Title: Arabidopsis thaliana SFH6 (Phosphatidylinositol/phosphatidylcholine transfer protein SFH6)

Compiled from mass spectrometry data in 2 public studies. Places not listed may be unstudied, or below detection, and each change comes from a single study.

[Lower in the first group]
nitrogen starvation vs control with nitrogen [Arabidopsis thaliana Col-0 plants]: 1.8× (n=4)
carbon starvation vs control with carbon, in atg8 nine-gene mutant [Arabidopsis thaliana plants]: 1.9× (n=4)

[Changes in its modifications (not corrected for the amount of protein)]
K365 ubiquitination (K-ε-GG) (F4JVA6): dexamethasone (10 µM, 6 h, VND7 induction) vs mock, in VND7-VP16-GR line [10-day-old Arabidopsis thaliana seedlings]: 2.5× higher (n=4)